**Anti-HA pull-down of HA-tagged Gid4 from Candida albicans cells after 15 min of copper stress compared with an untagged control strain**

Gid4 is a substrate receptor of the GID E3 ubiquitin ligase, a conserved multisubunit complex that marks proteins for degradation. In Candida albicans, Gid4 levels rise under copper stress. HA-tagged Gid4 was immunoprecipitated from cells exposed to copper for 15 minutes and compared with an anti-HA pull-down from an untagged strain treated the same way.

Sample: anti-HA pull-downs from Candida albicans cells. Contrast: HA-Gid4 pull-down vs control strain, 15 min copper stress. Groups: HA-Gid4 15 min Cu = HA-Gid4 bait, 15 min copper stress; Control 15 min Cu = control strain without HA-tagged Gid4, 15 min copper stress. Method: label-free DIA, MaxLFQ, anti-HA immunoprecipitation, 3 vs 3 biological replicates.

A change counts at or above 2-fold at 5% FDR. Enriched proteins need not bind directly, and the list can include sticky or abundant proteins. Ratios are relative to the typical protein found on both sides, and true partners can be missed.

Of 3752 proteins tested, 8 were enriched.

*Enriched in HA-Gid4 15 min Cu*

| Gene | Protein name | Fold change |
| --- | --- | --- |
| Ca22chr1A_C |  | 400-fold |
| GID7 |  | 380-fold |
| VID30(GID1) |  | 340-fold |
| FYV10 | Protein FYV10 | 300-fold |
| GID8 |  | 300-fold |
| CAT2 | Carnitine O-acetyltransferase, mitochondrial | 110-fold |
| HSP21 | Small heat shock protein 21 | 3-fold |
| CAALFM_C402340WA | Uncharacterized protein | 2.7-fold |

Under copper stress Gid4 still co-purifies with the core GID subunits GID7, VID30 (Gid1), FYV10 (Gid9) and GID8 at several hundred-fold enrichment. The mitochondrial carnitine acetyltransferase CAT2 remains strongly enriched, and the small heat shock protein HSP21 is modestly enriched.